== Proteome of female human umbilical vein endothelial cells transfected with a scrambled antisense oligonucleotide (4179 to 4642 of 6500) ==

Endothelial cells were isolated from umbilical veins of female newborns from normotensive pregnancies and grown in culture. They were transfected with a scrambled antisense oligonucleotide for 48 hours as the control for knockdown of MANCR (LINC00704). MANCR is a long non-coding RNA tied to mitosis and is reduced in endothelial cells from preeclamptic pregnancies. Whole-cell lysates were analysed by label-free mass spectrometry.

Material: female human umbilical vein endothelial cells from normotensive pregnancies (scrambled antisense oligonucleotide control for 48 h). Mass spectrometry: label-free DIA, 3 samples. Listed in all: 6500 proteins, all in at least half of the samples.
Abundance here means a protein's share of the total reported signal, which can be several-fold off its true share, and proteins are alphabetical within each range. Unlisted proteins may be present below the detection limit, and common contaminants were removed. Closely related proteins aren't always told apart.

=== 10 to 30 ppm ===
  AACS (Acetoacetyl-CoA synthetase)
  AAR2 (Protein AAR2 homolog)
  AARS2 (Alanine--tRNA ligase, mitochondrial)
  ABCD4 (Lysosomal cobalamin transporter ABCD4)
  ABHD12 (Lysophosphatidylserine lipase ABHD12)
  ABHD13 (Protein ABHD13)
  ABHD16A (Phosphatidylserine lipase ABHD16A)
  ABL2 (Tyrosine-protein kinase ABL2)
  ACAD11 (Acyl-CoA dehydrogenase family member 11)
  ACAD8 (Isobutyryl-CoA dehydrogenase, mitochondrial)
  ACAP2 (Arf-GAP with coiled-coil, ANK repeat and PH domain-containing protein 2)
  ACBD6 (Acyl-CoA-binding domain-containing protein 6)
  ACOT8 (Acyl-coenzyme A thioesterase 8)
  ADA (Adenosine deaminase)
  ADGRG1 (Adhesion G-protein coupled receptor G1)
  ADGRL2 (Adhesion G protein-coupled receptor L2)
  AKT3 (RAC-gamma serine/threonine-protein kinase)
  ALG11 (GDP-Man:Man(3)GlcNAc(2)-PP-Dol alpha-1,2-mannosyltransferase)
  ALG6 (Dolichyl pyrophosphate Man9GlcNAc2 alpha-1,3-glucosyltransferase)
  ANTXR2 (Anthrax toxin receptor 2)
  AP1S2 (AP-1 complex subunit sigma-2)
  AP3M2 (AP-3 complex subunit mu-2)
  AP4S1 (AP-4 complex subunit sigma-1)
  AP5Z1 (AP-5 complex subunit zeta-1)
  APBB1 (Amyloid beta precursor protein binding family B member 1)
  APBB2 (Amyloid beta precursor protein binding family B member 2)
  APOL2 (Apolipoprotein L2)
  ARSB (Arylsulfatase B)
  ASDURF (ASNSD1 upstream open reading frame protein)
  ASPSCR1 (Tether containing UBX domain for GLUT4)
  ATF6 (Cyclic AMP-dependent transcription factor ATF-6 alpha)
  ATM (Serine-protein kinase ATM)
  ATP11B (Phospholipid-transporting ATPase IF)
  ATRN (Attractin)
  ATRX (Transcriptional regulator ATRX)
  ATXN3 (Ataxin-3)
  AUH (Methylglutaconyl-CoA hydratase, mitochondrial)
  B3GLCT (Beta-1,3-glucosyltransferase)
  B4GALT7 (Beta-1,4-galactosyltransferase 7)
  BAG5 (BAG family molecular chaperone regulator 5)
  BAIAP2 (BAR/IMD domain-containing adapter protein 2)
  BCAP29 (B-cell receptor-associated protein 29)
  BIRC2 (Baculoviral IAP repeat-containing protein 2)
  BLOC1S2 (Biogenesis of lysosome-related organelles complex 1 subunit 2)
  BNIP1 (Vesicle transport protein SEC20)
  BST1 (ADP-ribosyl cyclase/cyclic ADP-ribose hydrolase 2)
  BTAF1 (TATA-binding protein-associated factor 172)
  C19orf53 (Leydig cell tumor 10 kDa protein homolog)
  CACTIN (Splicing factor Cactin)
  CAMLG (Guided entry of tail-anchored proteins factor CAMLG)
  CAPN5 (Calpain-5)
  CASKIN2 (Caskin-2)
  CBR4 (3-oxoacyl-[acyl-carrier-protein] reductase)
  CCDC134 (Coiled-coil domain-containing protein 134)
  CCDC88A (Girdin)
  CCNL1 (Cyclin-L1)
  CDC42EP1 (Cdc42 effector protein 1)
  CDKAL1 (Threonylcarbamoyladenosine tRNA methylthiotransferase)
  CDKN1A (Cyclin-dependent kinase inhibitor 1)
  CELF2 (CUGBP Elav-like family member 2)
  CEMIP2 (Cell surface hyaluronidase CEMIP2)
  CEP76 (Centrosomal protein of 76 kDa)
  CEP85L (Centrosomal protein of 85 kDa-like)
  CFDP1 (Craniofacial development protein 1)
  CHD1L (Chromodomain-helicase-DNA-binding protein 1-like)
  CHLSN (Protein cholesin)
  CHMP4A (Charged multivesicular body protein 4a)
  CHMP6 (Charged multivesicular body protein 6)
  CHRAC1 (Chromatin accessibility complex protein 1)
  CIT (Citron Rho-interacting kinase)
  CKAP2 (Cytoskeleton-associated protein 2)
  CLIC2 (Chloride intracellular channel protein 2)
  CLIP2 (CAP-Gly domain-containing linker protein 2)
  CLN5 (Bis(monoacylglycero)phosphate synthase CLN5)
  CLU (Clusterin)
  CMC2 (COX assembly mitochondrial protein 2 homolog)
  CNOT2 (CCR4-NOT transcription complex subunit 2)
  CNPY4 (Protein canopy homolog 4)
  CNTNAP3 (Contactin-associated protein-like 3)
  COA6 (Cytochrome c oxidase assembly factor 6 homolog)
  COG3 (Conserved oligomeric Golgi complex subunit 3)
  CPQ (Carboxypeptidase Q)
  CPSF4 (Cleavage and polyadenylation specificity factor subunit 4)
  CRLF3 (Cytokine receptor-like factor 3)
  CRYBG1 (Beta/gamma crystallin domain-containing protein 1)
  CRYBG3 (Very large A-kinase anchor protein)
  CTH (Cystathionine gamma-lyase)
  CTSS (Cathepsin S)
  CUTA (Protein CutA)
  CWC22 (Pre-mRNA-splicing factor CWC22 homolog)
  CYB5R2 (NADH-cytochrome b5 reductase 2)
  DCAF11 (DDB1- and CUL4-associated factor 11)
  DCAF5 (DDB1- and CUL4-associated factor 5)
  DCHS1 (Protocadherin-16)
  DCP1B (mRNA-decapping enzyme 1B)
  DDR2 (Discoidin domain-containing receptor 2)
  DDX55 (ATP-dependent RNA helicase DDX55)
  DDX59 (Probable ATP-dependent RNA helicase DDX59)
  DIP2A (Disco-interacting protein 2 homolog A)
  DIS3L2 (DIS3-like exonuclease 2)
  DNAJB6 (DnaJ homolog subfamily B member 6)
  DNAJC1 (DnaJ homolog subfamily C member 1)
  DNAJC19 (Mitochondrial import inner membrane translocase subunit TIM14)
  DPAGT1 (UDP-N-acetylglucosamine--dolichyl-phosphate N-acetylglucosaminephosphotransferase)
  DPH2 (2-(3-amino-3-carboxypropyl)histidine synthase subunit 2)
  DPH7 (Diphthine methyltransferase)
  DPM3 (Dolichol-phosphate mannosyltransferase subunit 3)
  DUS3L (tRNA-dihydrouridine(47) synthase [NAD(P)(+)]-like)
  ELMO2 (Engulfment and cell motility protein 2)
  ELP4 (Elongator complex protein 4)
  ELP5 (Elongator complex protein 5)
  EMC10 (ER membrane protein complex subunit 10)
  EMC8 (ER membrane protein complex subunit 8)
  EP300 (Histone acetyltransferase p300)
  EPM2AIP1 (EPM2A-interacting protein 1)
  EPSTI1 (Epithelial-stromal interaction protein 1)
  ERC1 (ELKS/Rab6-interacting/CAST family member 1)
  ERI1 (3'-5' exoribonuclease 1)
  ESM1 (Endothelial cell-specific molecule 1)
  EXOC3 (Exocyst complex component 3)
  EYA3 (Protein phosphatase EYA3)
  FAM43A (Protein FAM43A)
  FAM89B (Leucine repeat adapter protein 25)
  FAR1 (Fatty acyl-CoA reductase 1)
  FAR2 (Fatty acyl-CoA reductase 2)
  FBXL18 (F-box/LRR-repeat protein 18)
  FBXO7 (F-box only protein 7)
  FCHO2 (F-BAR domain only protein 2)
  FCHSD1 (F-BAR and double SH3 domains protein 1)
  FDX1 (Adrenodoxin, mitochondrial)
  FHL1 (Four and a half LIM domains protein 1)
  FIG4 (Polyphosphoinositide phosphatase)
  FLT1 (Vascular endothelial growth factor receptor 1)
  FOXC2 (Forkhead box protein C2)
  FPGS (Folylpolyglutamate synthase, mitochondrial)
  FPGT (Fucose-1-phosphate guanylyltransferase)
  FRMD4A (FERM domain-containing protein 4A)
  FSD1 (Fibronectin type III and SPRY domain-containing protein 1)
  GABPB1 (GA-binding protein subunit beta-1)
  GCA (Grancalcin)
  GCSH (Glycine cleavage system H protein, mitochondrial)
  GET4 (Golgi to ER traffic protein 4 homolog)
  GFOD1 (Glucose-fructose oxidoreductase domain-containing protein 1)
  GGCX (Vitamin K-dependent gamma-carboxylase)
  GIGYF1 (GRB10-interacting GYF protein 1)
  GIT2 (ARF GTPase-activating protein GIT2)
  GLE1 (mRNA export factor GLE1)
  GLIPR2 (Golgi-associated plant pathogenesis-related protein 1)
  GLMN (Glomulin)
  GNL2 (Nucleolar GTP-binding protein 2)
  GNL3L (Guanine nucleotide-binding protein-like 3-like protein)
  GOLPH3 (Golgi phosphoprotein 3)
  GPALPP1 (GPALPP motifs-containing protein 1)
  GPN3 (GPN-loop GTPase 3)
  GPR107 (Protein GPR107)
  GPR89A/GPR89B (Golgi pH regulator A)
  GRIPAP1 (GRIP1-associated protein 1)
  GSTZ1 (Maleylacetoacetate isomerase)
  GTF2H4 (General transcription factor IIH subunit 4)
  GTF3C3 (General transcription factor 3C polypeptide 3)
  GTPBP6 (Putative GTP-binding protein 6)
  HDAC7 (Histone deacetylase 7)
  HDGFL3 (Hepatoma-derived growth factor-related protein 3)
  HELZ (Probable helicase with zinc finger domain)
  HERC2 (E3 ubiquitin-protein ligase HERC2)
  HIKESHI (Protein Hikeshi)
  HMGN2 (Non-histone chromosomal protein HMG-17)
  HSCB (Iron-sulfur cluster co-chaperone protein HscB)
  HSD17B8 ((3R)-3-hydroxyacyl-CoA dehydrogenase)
  HSPB8 (Heat shock protein beta-8)
  ICMT (Protein-S-isoprenylcysteine O-methyltransferase)
  ID1 (DNA-binding protein inhibitor ID-1)
  IFI44L (Interferon-induced protein 44-like)
  IFNGR1 (Interferon gamma receptor 1)
  IGF2 (Insulin-like growth factor 2)
  INTS10 (Integrator complex subunit 10)
  INTS5 (Integrator complex subunit 5)
  INTS8 (Integrator complex subunit 8)
  IRF2BP1 (Interferon regulatory factor 2-binding protein 1)
  IRF2BPL (Probable E3 ubiquitin-protein ligase IRF2BPL)
  IRF3 (Interferon regulatory factor 3)
  ISG20L2 (Interferon-stimulated 20 kDa exonuclease-like 2)
  ITFG1 (T-cell immunomodulatory protein)
  ITM2B (Integral membrane protein 2B)
  ITSN1 (Intersectin-1)
  JAGN1 (Protein jagunal homolog 1)
  JAM3 (Junctional adhesion molecule C)
  KBTBD4 (Kelch repeat and BTB domain-containing protein 4)
  KCTD5 (BTB/POZ domain-containing protein KCTD5)
  KDM3B (Lysine-specific demethylase 3B)
  KHDRBS3 (KH domain-containing, RNA-binding, signal transduction-associated protein 3)
  KIF1C (Kinesin-like protein KIF1C)
  KLHDC4 (Kelch domain-containing protein 4)
  KLHL4 (Kelch-like protein 4)
  KPNA1 (Importin subunit alpha-5)
  KRI1 (Protein KRI1 homolog)
  KSR1 (Kinase suppressor of Ras 1)
  LAMB2 (Laminin subunit beta-2)
  LEO1 (RNA polymerase-associated protein LEO1)
  LIG1 (DNA ligase 1)
  LIG3 (DNA ligase 3)
  LIG4 (DNA ligase 4)
  LIX1L (LIX1-like protein)
  LPCAT4 (Lysophospholipid acyltransferase LPCAT4)
  LPGAT1 (Acyl-CoA:lysophosphatidylglycerol acyltransferase 1)
  LRRC14 (Leucine-rich repeat-containing protein 14)
  LRRC42 (Leucine-rich repeat-containing protein 42)
  LRWD1 (Leucine-rich repeat and WD repeat-containing protein 1)
  MACROD1 (ADP-ribose glycohydrolase MACROD1)
  MAEA (E3 ubiquitin-protein transferase MAEA)
  MAIP1 (m-AAA protease-interacting protein 1, mitochondrial)
  MAN2A2 (Alpha-mannosidase 2x)
  MAP2K7 (Dual specificity mitogen-activated protein kinase kinase 7)
  MAPK8 (Mitogen-activated protein kinase 8)
  MAPKAP1 (Target of rapamycin complex 2 subunit MAPKAP1)
  MARK2 (Serine/threonine-protein kinase MARK2)
  MARS2 (Methionine--tRNA ligase, mitochondrial)
  MARVELD1 (MARVEL domain-containing protein 1)
  MBD3 (Methyl-CpG-binding domain protein 3)
  MCAT (Malonyl-CoA-acyl carrier protein transacylase, mitochondrial)
  MDP1 (Magnesium-dependent phosphatase 1)
  MED12 (Mediator of RNA polymerase II transcription subunit 12)
  MEPCE (7SK snRNA methylphosphate capping enzyme)
  METTL15 (12S rRNA N(4)-cytidine methyltransferase METTL15)
  MICAL1 ([F-actin]-monooxygenase MICAL1)
  MKRN2 (E3 ubiquitin-protein ligase makorin-2)
  MLF2 (Myeloid leukemia factor 2)
  MLIP (Muscular LMNA-interacting protein)
  MORC3 (MORC family CW-type zinc finger protein 3)
  MPG (DNA-3-methyladenine glycosylase)
  MRPL34 (Large ribosomal subunit protein bL34m)
  MRPL35 (Large ribosomal subunit protein bL35m)
  MRPL40 (Large ribosomal subunit protein mL40)
  MRPL48 (Large ribosomal subunit protein mL48)
  MRPS15 (Small ribosomal subunit protein uS15m)
  MRPS24 (Small ribosomal subunit protein uS3m)
  MSANTD2 (Myb/SANT-like DNA-binding domain-containing protein 2)
  MT-ATP8 (ATP synthase F(0) complex subunit 8)
  MTARC2 (Mitochondrial amidoxime reducing component 2)
  MTCH1 (Mitochondrial carrier homolog 1)
  MTG1 (Mitochondrial ribosome-associated GTPase 1)
  MTHFR (Methylenetetrahydrofolate reductase (NADPH))
  MTMR14 (Phosphatidylinositol-3,5-bisphosphate 3-phosphatase MTMR14)
  MTMR2 (Phosphatidylinositol-3,5-bisphosphate 3-phosphatase MTMR2)
  MTRR (Methionine synthase reductase)
  MVK (Mevalonate kinase)
  MZT1 (Mitotic-spindle organizing protein 1)
  NAA40 (N-alpha-acetyltransferase 40)
  NAAA (N-acylethanolamine-hydrolyzing acid amidase)
  NAXD (ATP-dependent (S)-NAD(P)H-hydrate dehydratase)
  NCOA7 (Nuclear receptor coactivator 7)
  NCOR1 (Nuclear receptor corepressor 1)
  NDC1 (Nucleoporin NDC1)
  NDE1 (Nuclear distribution protein nudE homolog 1)
  NDUFAF5 (Arginine-hydroxylase NDUFAF5, mitochondrial)
  NDUFAF7 (Protein arginine methyltransferase NDUFAF7, mitochondrial)
  NDUFB8 (NADH dehydrogenase [ubiquinone] 1 beta subcomplex subunit 8, mitochondrial)
  NDUFS4 (NADH dehydrogenase [ubiquinone] iron-sulfur protein 4, mitochondrial)
  NDUFS6 (NADH dehydrogenase [ubiquinone] iron-sulfur protein 6, mitochondrial)
  NHSL2 (NHS-like protein 2)
  NKIRAS2 (NF-kappa-B inhibitor-interacting Ras-like protein 2)
  NSMAF (Protein FAN)
  NSRP1 (Nuclear speckle splicing regulatory protein 1)
  NSUN5 (28S rRNA (cytosine-C(5))-methyltransferase)
  NUP42 (Nucleoporin NUP42)
  OCRL (Inositol polyphosphate 5-phosphatase OCRL)
  OPA3 (Optic atrophy 3 protein)
  ORC2 (Origin recognition complex subunit 2)
  OSBPL10 (Oxysterol-binding protein-related protein 10)
  OSBPL2 (Oxysterol-binding protein-related protein 2)
  OSGEPL1 (tRNA N6-adenosine threonylcarbamoyltransferase, mitochondrial)
  OXSM (3-oxoacyl-[acyl-carrier-protein] synthase, mitochondrial)
  PARG (Poly(ADP-ribose) glycohydrolase)
  PASK (PAS domain-containing serine/threonine-protein kinase)
  PATL1 (Protein PAT1 homolog 1)
  PBXIP1 (Pre-B-cell leukemia transcription factor-interacting protein 1)
  PDCD1LG2 (Programmed cell death 1 ligand 2)
  PDCD2 (Programmed cell death protein 2)
  PDE6D (Retinal rod rhodopsin-sensitive cGMP 3',5'-cyclic phosphodiesterase subunit delta)
  PDK3 ([Pyruvate dehydrogenase (acetyl-transferring)] kinase isozyme 3, mitochondrial)
  PEAK1 (Inactive tyrosine-protein kinase PEAK1)
  PEX6 (Peroxisomal ATPase PEX6)
  PFKFB3 (6-phosphofructo-2-kinase/fructose-2,6-bisphosphatase 3)
  PGAM5 (Serine/threonine-protein phosphatase PGAM5, mitochondrial)
  PHACTR4 (Phosphatase and actin regulator 4)
  PIGG (GPI ethanolamine phosphate transferase 2, catalytic subunit)
  PIGO (GPI ethanolamine phosphate transferase 3, catalytic subunit)
  PIK3R2 (Phosphatidylinositol 3-kinase regulatory subunit beta)
  PIKFYVE (1-phosphatidylinositol 3-phosphate 5-kinase)
  PLGRKT (Plasminogen receptor (KT))
  PLPP3 (Phospholipid phosphatase 3)
  POLD2 (DNA polymerase delta subunit 2)
  POLD3 (DNA polymerase delta subunit 3)
  POLE3 (DNA polymerase epsilon subunit 3)
  POLG (DNA polymerase subunit gamma-1)
  POLR2D (DNA-directed RNA polymerase II subunit RPB4)
  POLR2J/POLR2J3 (DNA-directed RNA polymerase II subunit RPB11-a)
  POLR3E (DNA-directed RNA polymerase III subunit RPC5)
  POLR3F (DNA-directed RNA polymerase III subunit RPC6)
  POLR3G (DNA-directed RNA polymerase III subunit RPC7)
  POLRMT (DNA-directed RNA polymerase, mitochondrial)
  POP4 (Ribonuclease P protein subunit p29)
  POSTN (Periostin)
  PPIL1 (Peptidyl-prolyl cis-trans isomerase-like 1)
  PPP1R3D (Protein phosphatase 1 regulatory subunit 3D)
  PPP2R5A (Serine/threonine-protein phosphatase 2A 56 kDa regulatory subunit alpha isoform)
  PPT2 (Lysosomal thioesterase PPT2)
  PRKCA (Protein kinase C alpha type)
  PRMT3 (Protein arginine N-methyltransferase 3)
  PRPF38B (Pre-mRNA-splicing factor 38B)
  PRPF39 (Pre-mRNA-processing factor 39)
  PRRC2B (Protein PRRC2B)
  PRTFDC1 (Phosphoribosyltransferase domain-containing protein 1)
  PRXL2B (Prostamide/prostaglandin F synthase)
  PTGR3 (Prostaglandin reductase 3)
  PTP4A2 (Protein tyrosine phosphatase type IVA 2)
  PTPN9 (Tyrosine-protein phosphatase non-receptor type 9)
  PWWP2A (PWWP domain-containing protein 2A)
  PYM1 (Partner of Y14 and mago)
  QRSL1 (Glutamyl-tRNA(Gln) amidotransferase subunit A, mitochondrial)
  RAB23 (Ras-related protein Rab-23)
  RAB27A (Ras-related protein Rab-27A)
  RAB3B (Ras-related protein Rab-3B)
  RABEP1 (Rab GTPase-binding effector protein 1)
  RABEP2 (Rab GTPase-binding effector protein 2)
  RABL3 (Rab-like protein 3)
  RALGAPB (Ral GTPase-activating protein subunit beta)
  RANBP9 (Ran-binding protein 9)
  RASAL2 (Ras GTPase-activating protein nGAP)
  RBP1 (Retinol-binding protein 1)
  REXO4 (RNA exonuclease 4)
  RFC1 (Replication factor C subunit 1)
  RGS19 (Regulator of G-protein signaling 19)
  RHOT1 (Mitochondrial Rho GTPase 1)
  RIMOC1 (RAB7A-interacting MON1-CCZ1 complex subunit 1)
  RIN2 (Ras and Rab interactor 2)
  RIOK2 (Serine/threonine-protein kinase RIO2)
  RIPK2 (Receptor-interacting serine/threonine-protein kinase 2)
  RND3 (Rho-related GTP-binding protein RhoE)
  RNF123 (E3 ubiquitin-protein ligase RNF123)
  RPIA (Ribose-5-phosphate isomerase)
  RPP38 (Ribonuclease P protein subunit p38)
  RPS6KB1 (Ribosomal protein S6 kinase beta-1)
  RRN3 (RNA polymerase I-specific transcription initiation factor RRN3)
  RUFY2 (RUN and FYVE domain-containing protein 2)
  RUSF1 (RUS family member 1)
  RWDD1 (RWD domain-containing protein 1)
  RWDD4 (RWD domain-containing protein 4)
  SAAL1 (Protein SAAL1)
  SAMM50 (Sorting and assembly machinery component 50 homolog)
  SCARF1 (Scavenger receptor class F member 1)
  SCPEP1 (Retinoid-inducible serine carboxypeptidase)
  SCRN3 (Secernin-3)
  SEL1L3 (Protein sel-1 homolog 3)
  SEPHS2 (Selenide, water dikinase 2)
  SERF2 (Small EDRK-rich factor 2)
  SGPL1 (Sphingosine-1-phosphate lyase 1)
  SH3KBP1 (SH3 domain-containing kinase-binding protein 1)
  SIRT3 (NAD-dependent protein deacetylase sirtuin-3, mitochondrial)
  SLC25A12 (Electrogenic aspartate/glutamate antiporter SLC25A12, mitochondrial)
  SLC25A22 (Mitochondrial glutamate carrier 1)
  SLC29A1 (Equilibrative nucleoside transporter 1)
  SLC30A1 (Proton-coupled zinc antiporter SLC30A1)
  SLC35A4 (SLC35A4 upstream open reading frame protein)
  SLC35F6 (Solute carrier family 35 member F6)
  SLC39A14 (Metal cation symporter ZIP14)
  SMARCA1 (SWI/SNF-related matrix-associated actin-dependent regulator of chromatin subfamily A member 1)
  SMARCD2 (SWI/SNF-related matrix-associated actin-dependent regulator of chromatin subfamily D member 2)
  SMURF2 (E3 ubiquitin-protein ligase SMURF2)
  SNF8 (Vacuolar-sorting protein SNF8)
  SOS1 (Son of sevenless homolog 1)
  SP110 (Sp110 nuclear body protein)
  SPCS1 (Signal peptidase complex subunit 1)
  SPG21 (Maspardin)
  SPOUT1 (28S rRNA (uridine-N(3))-methyltransferase)
  SSBP3 (Single-stranded DNA-binding protein 3)
  STAM2 (Signal transducing adapter molecule 2)
  STARD3NL (STARD3 N-terminal-like protein)
  STEAP3 (Metalloreductase STEAP3)
  STK11IP (Serine/threonine-protein kinase 11-interacting protein)
  STK38 (Serine/threonine-protein kinase 38)
  STK38L (Serine/threonine-protein kinase 38-like)
  STX16 (Syntaxin-16)
  STX18 (Syntaxin-18)
  SUGP1 (SURP and G-patch domain-containing protein 1)
  SUPT7L (STAGA complex 65 subunit gamma)
  SYNJ1 (Synaptojanin-1)
  TAMALIN (Protein TAMALIN)
  TANK (TRAF family member-associated NF-kappa-B activator)
  TAOK1 (Serine/threonine-protein kinase TAO1)
  TAOK3 (Serine/threonine-protein kinase TAO3)
  TARBP1 (tRNA (guanosine(18)-2'-O)-methyltransferase TARBP1)
  TARS2 (Threonine--tRNA ligase, mitochondrial)
  TASOR (Protein TASOR)
  TBC1D13 (TBC1 domain family member 13)
  TBC1D23 (TBC1 domain family member 23)
  TBCEL (Tubulin-specific chaperone cofactor E-like protein)
  TCF25 (Ribosome quality control complex subunit TCF25)
  TCIRG1 (V-type proton ATPase 116 kDa subunit a 3)
  TCP11L1 (T-complex protein 11-like protein 1)
  TDRD7 (Tudor domain-containing protein 7)
  TENT4B (Terminal nucleotidyltransferase 4B)
  TGFBI (Transforming growth factor-beta-induced protein ig-h3)
  THNSL1 (Threonine synthase-like 1)
  THOC7 (THO complex subunit 7)
  TIMM23 (Mitochondrial import inner membrane translocase subunit Tim23)
  TJAP1 (Tight junction-associated protein 1)
  TMA16 (Translation machinery-associated protein 16)
  TMED8 (Protein TMED8)
  TMEM68 (DGAT1/2-independent enzyme synthesizing storage lipids)
  TMT1A (Thiol S-methyltransferase TMT1A)
  TNFSF18 (Tumor necrosis factor ligand superfamily member 18)
  TNPO2 (Transportin-2)
  TNS3 (Tensin-3)
  TOM1L2 (TOM1-like protein 2)
  TOR3A (Torsin-3A)
  TOR4A (Torsin-4A)
  TRABD (TraB domain-containing protein)
  TRAM2 (Translocating chain-associated membrane protein 2)
  TRIM27 (Zinc finger protein RFP)
  TRIM3 (Tripartite motif-containing protein 3)
  TRMT10A (tRNA methyltransferase 10 homolog A)
  TRMT5 (tRNA (guanine(37)-N(1))-methyltransferase)
  TSC1 (Hamartin)
  TSC22D4 (TSC22 domain family protein 4)
  TTC5 (Tetratricopeptide repeat protein 5)
  UBA52 (Ubiquitin-ribosomal protein eL40 fusion protein)
  UBAP1 (Ubiquitin-associated protein 1)
  UBE2S (Ubiquitin-conjugating enzyme E2 S)
  UBE2T (Ubiquitin-conjugating enzyme E2 T)
  UBE4B (Ubiquitin conjugation factor E4 B)
  UBL4A (Ubiquitin-like protein 4A)
  UBTF (Nucleolar transcription factor 1)
  UBXN6 (UBX domain-containing protein 6)
  UEVLD (Ubiquitin-conjugating enzyme E2 variant 3)
  UHRF1 (E3 ubiquitin-protein ligase UHRF1)
  UHRF2 (E3 ubiquitin-protein ligase UHRF2)
  UPF3B (Regulator of nonsense transcripts 3B)
  UQCC1 (Ubiquinol-cytochrome c reductase complex assembly factor 1)
  URI1 (Unconventional prefoldin RPB5 interactor 1)
  USP19 (Ubiquitin carboxyl-terminal hydrolase 19)
  USP22 (Ubiquitin carboxyl-terminal hydrolase 22)
  USP34 (Ubiquitin carboxyl-terminal hydrolase 34)
  UXS1 (UDP-glucuronic acid decarboxylase 1)
  VAMP8 (Vesicle-associated membrane protein 8)
  VAV2 (Guanine nucleotide exchange factor VAV2)
  VCPIP1 (Deubiquitinating protein VCPIP1)
  VPS13C (Intermembrane lipid transfer protein VPS13C)
  VPS37A (Vacuolar protein sorting-associated protein 37A)
  VPS8 (Vacuolar protein sorting-associated protein 8 homolog)
  WDR46 (WD repeat-containing protein 46)
  WDR55 (WD repeat-containing protein 55)
  WDR70 (WD repeat-containing protein 70)
  WNK1 (Serine/threonine-protein kinase WNK1)
  XIAP (E3 ubiquitin-protein ligase XIAP)
  XRN1 (5'-3' exoribonuclease 1)
  YTHDF1 (YTH domain-containing family protein 1)
  ZC3H14 (Zinc finger CCCH domain-containing protein 14)
  ZCCHC3 (Zinc finger CCHC domain-containing protein 3)
  ZCCHC9 (Zinc finger CCHC domain-containing protein 9)
  ZFYVE26 (Zinc finger FYVE domain-containing protein 26)
  ZNF330 (Zinc finger protein 330)
  ZNF428 (Zinc finger protein 428)
  ZNF574 (Zinc finger protein 574)